**Zea mays LOC100276755, Stress-response A/B barrel domain-containing protein UP3**

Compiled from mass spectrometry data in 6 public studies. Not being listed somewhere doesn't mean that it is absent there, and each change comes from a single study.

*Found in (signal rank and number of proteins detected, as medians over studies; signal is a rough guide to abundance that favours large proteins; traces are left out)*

* leaf; #390 of 1500 (3 studies, 350 to 460)
* root; #540 of 980 (2 studies, 440 to 630)

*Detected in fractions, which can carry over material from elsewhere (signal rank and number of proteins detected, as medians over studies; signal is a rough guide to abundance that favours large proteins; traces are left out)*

* leaf, depleted of abundant proteins; #260 of 2100 (1 study)
* root, soluble fraction; #220 of 1100 (1 study)

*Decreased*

* leaves of popcorn maize seedlings of the osmotic-tolerant inbred line 1824-2; PEG osmotic stress vs control in tolerant line: 1.9× (n=3)